Chlorocebus sabaeus AFG3L2, AFG3 like matrix AAA peptidase subunit 2

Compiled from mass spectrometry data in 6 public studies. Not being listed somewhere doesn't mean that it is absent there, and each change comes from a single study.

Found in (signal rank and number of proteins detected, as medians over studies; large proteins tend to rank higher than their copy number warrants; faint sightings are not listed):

- Vero E6 cells  #670 of 5100 (2 studies, 560 to 780)
- Vero E6 cells (Chlorocebus sabaeus with Severe acute respiratory syndrome coronavirus 2)  #630 of 4300 (5 studies, 420 to 820)
- COS-7 cells  #1300 of 7900 (1 study)